**Setd3 Actin-histidine N-methyltransferase, Mus musculus [Q91WC0]**

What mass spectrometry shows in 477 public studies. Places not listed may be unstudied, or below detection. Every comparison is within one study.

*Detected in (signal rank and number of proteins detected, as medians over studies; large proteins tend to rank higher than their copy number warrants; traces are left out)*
• saliva  #170 of 2700 (1 study)
• reticulocytes  #300 of 2500 (1 study)
• cortical astrocytes  #860 of 6500 (1 study)
• B16-F10 cells  #950 of 7400 (1 study)
• muscle stem cells  #920 of 6900 (1 study)
• Th17 cells  #880 of 6000 (1 study)
• B16 cells  #920 of 5600 (1 study)
• MutuDC cells  #1100 of 6400 (1 study)
• dorsal root ganglion  #1300 of 7900 (3 studies, 1300 to 1400)
• activated CD4+ T cells  #1000 of 4600 (2 studies, 660 to 1400)
• spinal cord stem cell cultures  #1100 of 4900 (1 study)
• mini-oocytes  #1200 of 6000 (1 study)
• forebrain excitatory neurons  #1100 of 4700 (1 study)
• spermatocytes  #1300 of 7000 (1 study)
• ML-1 cells  #1400 of 7000 (1 study)
• cardiomyocytes  #1300 of 5800 (2 studies, 790 to 1800)
• lung adenocarcinoma cells  #1300 of 5500 (1 study)
• N9 microglia  #1400 of 6300 (1 study)
• LLC cells  #1300 of 5500 (1 study)
• embryo head  #1600 of 7400 (1 study)
• spermatogonia  #1400 of 5900 (2 studies, 1400 to 1500)
• iKras PDAC cells  #1300 of 5100 (1 study)
• activated splenocytes  #1500 of 5000 (1 study)
• lens  #1100 of 3100 (2 studies, 900 to 1400)
• heart left ventricle  #1500 of 5000 (3 studies, 1500 to 2700)
• colon epithelial cells  #1700 of 6800 (3 studies, 1600 to 2700)
• thalamus  #2000 of 8800 (1 study)
• Th2 cells  #1800 of 7200 (2 studies, 1500 to 2100)
• tenocytes  #1700 of 6200 (1 study)
• spinal cord neural stem cells  #1600 of 5400 (1 study)
• hippocampal CA pyramidal cell layer  #1300 of 3800 (1 study)
• glomeruli  #2200 of 9700 (1 study)
• NSC-34 cells  #1800 of 6300 (1 study)
• MIN6 cells  #1700 of 5600 (2 studies, 1400 to 2000)
• KPK cells  #1400 of 3700 (1 study)
• bone marrow-derived macrophages  #1800 of 6200 (7 studies, 930 to 3300)
• bEnd.3 cells  #1700 of 5300 (2 studies, 1500 to 1900)
• Hoxb8 progenitor cells  #1600 of 4800 (1 study)
• naive CD4+ T cells  #1400 of 3500 (2 studies, 1100 to 1700)
• pancreas  #2100 of 7400 (2 studies, 1700 to 2400)
• podocytes  #1800 of 5500 (2 studies, 1200 to 2400)
• somites  #2100 of 7500 (1 study)
• midbrain  #1700 of 5100 (1 study)
• diaphragm  #1900 of 6100 (1 study)
• LM3 cells  #1800 of 5800 (1 study)
• calvarial osteoblasts  #1700 of 4800 (1 study)
• round spermatids  #1900 of 6100 (2 studies, 1700 to 2200)
• posterior presomitic mesoderm  #2100 of 7400 (1 study)
• anterior presomitic mesoderm  #2200 of 7500 (1 study)
• gastric epithelial cells  #1700 of 4400 (1 study)
• MH22a cells  #2000 of 6300 (1 study)
• hepatocytes  #2200 of 7700 (2 studies, 2100 to 2400)
• nucleus accumbens  #1900 of 5400 (1 study)
• primary myoblasts  #2000 of 6000 (1 study)
• adipose tissue  #2100 of 6500 (1 study)
• pericytes  #1800 of 5000 (1 study)
• cytotoxic T cells  #2100 of 6600 (5 studies, 1800 to 2400)
• pancreatic cancer organoids  #1800 of 5100 (1 study)
• T cells  #2100 of 6800 (2 studies, 1800 to 2400)
• lens fiber cells  #1200 of 2300 (1 study)
• small intestine  #2000 of 6000 (2 studies, 1900 to 2200)
• submandibular gland  #1600 of 3900 (1 study)
• full-grown oocytes  #1700 of 4200 (1 study)
• gonadal adipose tissue  #2100 of 6400 (1 study)
• visceral adipose tissue  #2100 of 6300 (2 studies, 2000 to 2200)
• Hoxb8-derived macrophages  #1900 of 5100 (2 studies, 1600 to 2200)
• KP-1 cells  #1600 of 3600 (1 study)
• large intestine  #2300 of 7300 (1 study)
• C2C12 cells  #2100 of 6100 (2 studies, 1900 to 2300)
• blood progenitor cells  #2500 of 8300 (1 study)
• ileum  #1700 of 3800 (2 studies, 1100 to 2300)
• skin fibroblasts  #2000 of 5400 (1 study)
• jejunum  #2400 of 7600 (2 studies, 1600 to 3300)
• γδT17 cells  #2200 of 6100 (1 study)
• thymus  #2500 of 7800 (3 studies, 680 to 3200)
• forebrain  #2400 of 7600 (1 study)
• kidney  #2100 of 5800 (19 studies, middle half 1900 to 2500)
• oocytes  #1900 of 4700 (2 studies, 1400 to 2500)
• lung fibroblasts  #2400 of 7100 (1 study)
• cortical neurons (Mus musculus with West Nile virus)  #2000 of 4800 (1 study)
• neuroblastoma tumor  #2600 of 8200 (2 studies, 2400 to 2800)
• muscle  #1700 of 3500 (2 studies, 1500 to 2000)
• thoracic aorta  #2600 of 7900 (1 study)
• pre-B cells  #1600 of 3100 (1 study)
• cardiac outflow tract  #2300 of 6200 (1 study)
• cultured hippocampal neurons  #1900 of 4400 (1 study)
• MEF cells  #2100 of 5100 (1 study)
• cortico-hippocampal neurons  #1800 of 3800 (1 study)
• macrophages  #2200 of 5500 (2 studies)
• fetal liver HSPCs  #1800 of 3800 (1 study)
• dentate gyrus  #2000 of 4700 (1 study)
• muscle-tendon junction  #1700 of 3400 (1 study)
• Paneth cells  #2000 of 4600 (1 study)
• Hepa 1-6 cells  #2400 of 6100 (2 studies, 2000 to 2700)
• Hoxb8-FL cells  #1500 of 2600 (1 study)
• mammary tumor cells  #1600 of 2700 (1 study)
• stomach  #2600 of 7700 (3 studies, 2200 to 3000)
• J774A.1 cells  #2300 of 5900 (1 study)
• subcutaneous adipose tissue  #2400 of 6200 (2 studies, 2200 to 2500)
• cortical neurons  #2300 of 5800 (6 studies, 1800 to 3800)
• dentate gyrus granule cell layer  #1900 of 3700 (1 study)
• activated B cells  #2700 of 7800 (2 studies, 2200 to 3200)
• cerebral cortex  #2500 of 6600 (9 studies, middle half 2400 to 2800)
• BMA3.1A7 cells  #2300 of 5500 (1 study)
• cultured microglia  #2600 of 7000 (1 study)
• prefrontal cortex  #2300 of 5600 (4 studies, 2000 to 2900)
• pancreatic islets  #2600 of 7200 (4 studies, 1600 to 3000)
• CLU177 cells  #2000 of 4100 (1 study)
• sublingual gland  #1900 of 3900 (1 study)
• IMG microglial cells  #2800 of 7700 (2 studies, 2600 to 2900)
• bone marrow  #2700 of 7600 (2 studies, 2300 to 3200)
• liver  #2300 of 5400 (59 studies, middle half 1900 to 2800)
• epididymal white adipose tissue  #2300 of 5500 (4 studies, 1500 to 2800)
• CD8+ T cells  #2600 of 6800 (10 studies, middle half 2400 to 3100)
• brown adipose tissue  #2300 of 5300 (6 studies, 520 to 3500)
• embryonic fibroblasts  #2600 of 6500 (17 studies, middle half 1800 to 3100)
• right atrium  #2400 of 5500 (2 studies, 2300 to 2400)
• NCU10K cells  #1900 of 3600 (1 study)
• spinal cord macrophages  #2900 of 8400 (1 study)
• lymph node T cells  #2700 of 7000 (1 study)
• distal colon  #2500 of 6000 (1 study)
• proximal colon  #2500 of 5900 (1 study)
• peripheral nerve  #1800 of 2900 (1 study)
• hippocampal neurons  #2800 of 7300 (2 studies, 2700 to 2800)
• soleus muscle  #2300 of 4900 (4 studies, 2100 to 2400)
• left atrium  #2400 of 5300 (2 studies, 2300 to 2500)
• testis  #2700 of 6600 (6 studies, 430 to 3700)
• cortex  #2400 of 5400 (2 studies, 2300 to 2500)
• fibroblasts  #2600 of 6400 (2 studies, 1900 to 3300)
• brain  #2600 of 6000 (29 studies, middle half 2000 to 2900)
• colon epithelium (Mus musculus with Citrobacter rodentium)  #2600 of 6300 (1 study)
• spleen  #2900 of 7800 (8 studies, middle half 2400 to 3200)
• subcutaneous white adipose tissue  #2800 of 7100 (2 studies, 2400 to 3200)
• activated T cells  #1600 of 2300 (1 study)
• CD4+ T cells  #2800 of 7100 (7 studies, 1400 to 4000)
• Neuro-2a cells  #2800 of 7200 (2 studies, 2300 to 3400)
• tibialis anterior muscle  #1800 of 3000 (1 study)
• hypothalamus  #2700 of 6300 (5 studies, 2100 to 3100)
• tail tendon  #1600 of 2300 (1 study)
• paw skin  #2800 of 6900 (2 studies, 2100 to 3500)
• microglia  #2700 of 6300 (7 studies, 890 to 3700)
• glomerulus  #2600 of 6100 (3 studies, 2200 to 4200)
• neural retina  #2700 of 6200 (2 studies, 1800 to 3600)
• right ventricle  #2400 of 4900 (3 studies, 2300 to 3200)
• AML12 cells  #2200 of 4100 (3 studies, 2200 to 3300)
• primary neurons  #3300 of 9200 (1 study)
• T-cell blasts  #2200 of 4100 (1 study)
• lung tumor  #2400 of 5000 (2 studies, 1800 to 3000)
• colon  #2700 of 6100 (6 studies, 1600 to 3400)
• intestinal organoids  #2500 of 5300 (2 studies, 2200 to 2800)
• retinal progenitor cells  #2400 of 4700 (1 study)
• Paneth cells (Mus musculus with Salmonella enterica)  #2300 of 4600 (1 study)
• GT1-7 cells  #2100 of 3700 (1 study)
• heart  #2400 of 4700 (16 studies, middle half 2300 to 3000)
• quadriceps muscle  #2200 of 4200 (2 studies, 1600 to 2900)
• B cells  #2900 of 6800 (2 studies, 1700 to 4000)
• embryo  #2600 of 5700 (1 study)
• head  #2600 of 5800 (1 study)
• astrocytes  #2900 of 6800 (2 studies, 1600 to 4200)
• kidney glomerulus  #3300 of 8800 (1 study)
• muscle satellite cells  #1800 of 2700 (1 study)
• mesangial cells  #2100 of 3500 (1 study)
• neocortex  #2600 of 5100 (1 study)
• lymph node fibroblastic reticular cells  #1900 of 2800 (1 study)
• BV-2 cells  #2800 of 6200 (3 studies, 2700 to 3700)
• lung  #2900 of 6500 (12 studies, middle half 2600 to 3800)
• gastruloids  #2600 of 5000 (1 study)
• cerebellum  #2900 of 6300 (6 studies, 2000 to 3600)
• immortalized macrophages  #2600 of 4900 (1 study)
• blastocyst  #2400 of 4400 (3 studies, 2300 to 2600)
• striatum  #2900 of 6100 (6 studies, 1900 to 4100)
• Hoxb8-derived neutrophils  #2300 of 3900 (1 study)
• skeletal muscle  #2300 of 3800 (9 studies, middle half 2000 to 2400)
• hippocampus  #2700 of 5100 (24 studies, middle half 2300 to 2900)
• RAW264.7 cells  #2700 of 5300 (3 studies, 2300 to 2800)
• bone marrow neutrophils  #2400 of 4100 (2 studies, 2300 to 2500)
• hepatoma cells  #3500 of 8600 (1 study)
• glomerular endothelial cells  #2400 of 4000 (1 study)
• cecum  #2500 of 4200 (1 study)
• nucleus pulposus  #2500 of 4300 (1 study)
• cancer-associated fibroblasts  #2800 of 5500 (1 study)
• embryonic stem cells  #2700 of 5000 (23 studies, middle half 2200 to 2900)
• sperm  #2500 of 4200 (1 study)
• AML cells  #2900 of 5600 (1 study)
• NIH-3T3 cells  #3100 of 6200 (4 studies, 2800 to 3900)
• preCFU-E bone marrow progenitors  #2600 of 4400 (1 study)
• blood basophils  #2400 of 3700 (1 study)
• intestinal epithelial cells  #3300 of 7300 (1 study)
• hematopoietic progenitor cells  #3200 of 6600 (1 study)
• bone marrow inflammatory monocytes  #3200 of 6700 (1 study)
• mIMCD3 cells  #2900 of 5400 (1 study)
• natural killer cells  #2700 of 4600 (2 studies, 2400 to 2900)
• left ventricle  #2800 of 4900 (4 studies, 2300 to 3100)
• preosteoclasts  #3000 of 5600 (1 study)
• alveolar macrophages  #2500 of 4000 (1 study)
• pluripotent stem cells  #3400 of 7000 (1 study)
• lineage-negative bone marrow cells  #2600 of 4000 (1 study)
• retina  #2800 of 4800 (7 studies, 1400 to 3800)
• small cell lung cancer cells  #3100 of 5700 (1 study)
• cortical cultures  #2700 of 4200 (1 study)
• immortalized bone marrow-derived macrophages  #3000 of 5100 (3 studies, 1700 to 3300)
• corpus callosum  #3000 of 5100 (2 studies, 2900 to 3100)
• gastrocnemius muscle  #2700 of 4100 (3 studies, 2000 to 2900)
• reprogrammed hepatocytes  #2600 of 3800 (1 study)
• E0771 cells  #3300 of 6000 (1 study)
• C2C12 myotubes  #3200 of 5400 (2 studies, 2600 to 3700)
• bone marrow pro/pre-B cells  #2800 of 4200 (1 study)
• bone marrow monocytes  #2800 of 4200 (1 study)
• sciatic nerve  #3600 of 6700 (4 studies, 2100 to 4100)
• embryonic cerebral cortex  #3400 of 6200 (2 studies, 3400 to 3500)
• small intestine epithelium  #3000 of 4900 (1 study)
• intestine  #3500 of 6000 (4 studies, 1000 to 4600)
• gonadal white adipocytes  #3900 of 7600 (1 study)
• brain endothelial cells  #3600 of 6400 (2 studies, 3400 to 3800)
• preMegE bone marrow progenitors  #3000 of 4200 (1 study)
• pancreatic cancer cells  #3800 of 7100 (1 study)
• ovary  #3800 of 6900 (2 studies, 3600 to 4000)
• peritoneal macrophages  #3800 of 6800 (1 study)
• blood myeloid cells  #3600 of 6000 (1 study)
• pancreatic epithelial cells  #3600 of 5400 (1 study)
• mast cells  #4100 of 6600 (1 study)
• kidney tubules  #3900 of 6100 (2 studies, 3800 to 4000)
• forearm bone  #4000 of 6400 (1 study)
• Ba/F3 cells  #3900 of 5700 (1 study)
• pelvis  #4100 of 6100 (1 study)
• femur  #4200 of 6200 (1 study)

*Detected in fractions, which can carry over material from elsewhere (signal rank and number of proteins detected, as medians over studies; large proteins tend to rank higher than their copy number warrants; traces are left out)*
• J774 macrophages, light membranes  #640 of 3100 (1 study)
• iKras PDAC cells, RNA-bound proteins (OOPS interface)  #600 of 2600 (1 study)
• small intestinal epithelial cells, cytosol  #970 of 4900 (1 study)
• mesothelial cells, cytosol  #1100 of 4200 (1 study)
• brain endothelial cells, extracellular vesicles  #1200 of 4900 (1 study)
• heart left ventricle, soluble fraction  #1500 of 5500 (1 study)
• C2C12 cells, cytoplasm  #1700 of 6900 (1 study)
• brain microvessels, microvascular fragments  #2000 of 9100 (1 study)
• bone marrow, cytoplasm  #2000 of 7300 (1 study)
• liver, cytoplasm  #2000 of 6600 (1 study)
• cerebral cortex, cytosol  #2300 of 8200 (1 study)

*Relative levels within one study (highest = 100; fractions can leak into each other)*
• blastocyst 100, morula 34, MII oocytes 32, 8-cell embryo 24, down to 4-cell embryo 19
• kidney 100, brain 78, gonadal adipose tissue 68, stomach 65, down to spleen 40
• dorsal root ganglion 100, dorsal spinal cord 29, paw skin 23, sciatic nerve 17
• fractions of neural stem cells: cytosol 100, whole 67, nucleus 33
• fractions of 4T1 cells: large extracellular vesicles 100, small extracellular vesicles 75, 2800 g pellet 58, blebbisomes 51, down to motile vesicles 17

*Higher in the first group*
• activated vs naive — primary B cells from mouse lymph nodes — 2.3x (n=3)
• LPS and IL-4 (24 h) vs naive — CD19+ B cells sorted from lymph nodes of adult C57BL/6 mice — 1.8x (n=3)
• anti-CD40 + IL-4 (40 h) vs naive — B cells purified from lymph nodes of adult C57BL/6 mice — 2.2x (n=3)
• anti-IgM (40 h) vs naive — B cells purified from lymph nodes of adult C57BL/6 mice — 2.7x (n=3)
• anti-IgM + anti-CD40 (40 h) vs naive — B cells purified from lymph nodes of adult C57BL/6 mice — 2.8x (n=3)
• anti-IgM + anti-CD40 + IL-4 (40 h) vs naive — B cells purified from lymph nodes of adult C57BL/6 mice — 2.9x (n=3)
• anti-IgM + IL-4 (40 h) vs naive — B cells purified from lymph nodes of adult C57BL/6 mice — 2.7x (n=3)
• CD3/CD28 stimulation for 48 h vs not stimulated, Foxk1 knockout — CD8+ T cells from wild-type mice — 2x (n=4)
• 4F mini-oocytes (day 21) vs in vivo fully grown oocytes — oocyte-like cells (mini-oocytes) induced in culture from mouse embryonic stem cells vs fully grown oocytes collected from ovaries of mice — 2x (n=3)
• 8F mini-oocytes (day 21) vs in vivo fully grown oocytes — oocyte-like cells (mini-oocytes) induced in culture from mouse embryonic stem cells vs fully grown oocytes collected from ovaries of mice — 1.7x (n=3)
• Ube2h conditional knockout vs wild type — sorted blood reticulocytes of mice — 1.5x (n=3)
• Ube2h conditional knockout (Vav1-Cre) vs wild type — sorted blood reticulocytes of mice — 1.6x (n=3)
• Maea conditional knockout (Vav1-Cre) vs wild type — sorted blood reticulocytes of mice — 1.6x (n=2)

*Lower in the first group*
• MYCi361 vs untreated, both activated — primary B cells from mouse lymph nodes — 1.5x (n=3)
• 12 weeks high-fat diet vs chow diet, in wild type — brown adipose tissue of mice — 1.8x (n=4)
• day 4 neutrophils vs day 0 progenitors, control cells — neutrophils differentiated from mouse Hoxb8 cells for 4 days vs mouse Hoxb8 cell-derived progenitors, before differentiation — 1.6x (n=3)
• unilateral ureteral obstruction vs sham operation — kidney of adult mice — 2.1x (n=5)
• osmotic stress (sucrose 450 mosm/L, 24 h) vs control medium, both mock transfected — mouse embryonic fibroblast (MEF) cells — 1.7x (n=5)
• osmotic stress (sucrose 450 mosm/L, 24 h) vs control medium, both Bpgm knockdown — mouse embryonic fibroblast (MEF) cells — 1.8x (n=5)
• postnatal day 15 vs day 10 — oocytes isolated from mouse ovaries — 2.7x (n=6)
• Mov10l1 conditional knockout vs littermate control — testes of adult mice — 14x (n=5)

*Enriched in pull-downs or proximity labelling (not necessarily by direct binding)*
• BMAL1 pull-down vs IgG control, ZT10 — chromatin immunoprecipitates from formaldehyde-crosslinked lung of C57BL/6N mice — 4.9x (n=3)

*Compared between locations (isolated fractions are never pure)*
• MoVes vs small EVs — extracellular vesicles from mouse 4T1 breast cancer cells — 3.9x lower (n=3)
• MoVes vs large EVs — extracellular vesicles from mouse 4T1 breast cancer cells — 6.7x lower (n=3)
• isolated brain endothelial cells vs full brain tissue — Mus musculus — 1.7x lower (n=4)
• dorsal spinal cord vs dorsal root ganglia — Mus musculus — 3.3x lower (n=6)
• nucleus vs whole cell input — mouse neural stem cells — 2x lower (n=4)
• nucleus vs cytosol — mouse neural stem cells — 3.1x lower (n=4)

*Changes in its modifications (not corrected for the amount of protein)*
• S12 phosphorylation (Q91WC0): high KCl (56 mM, 5 min) vs low KCl (5.6 mM, 5 min) — cultured hippocampal neurons from mouse embryos (DIV21) — 2.2x higher (n=4)
• S12 phosphorylation (Q91WC0): pilocarpine-induced status epilepticus vs mock treatment, both 4 h after, diazepam given to both — hippocampus of adult male C57BL/6N mice — 1.6x lower (n=4)